CELE_F52H2.1 JmjC domain-containing protein in Caenorhabditis elegans

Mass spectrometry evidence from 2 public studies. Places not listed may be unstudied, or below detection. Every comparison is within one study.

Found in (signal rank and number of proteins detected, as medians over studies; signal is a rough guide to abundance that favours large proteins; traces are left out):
  whole animal: #1200 of 6000 (1 study)

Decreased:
  UV-B (60 mJ/cm2, 6 h) vs mock treatment, in whole L1 larvae of Caenorhabditis elegans (wild type N2): 3.3× (n=5)
  UV-B (60 mJ/cm2, 6 h) vs mock treatment, in whole L1 larvae of Caenorhabditis elegans lin-52(n771) mutants: 1.8× (n=5)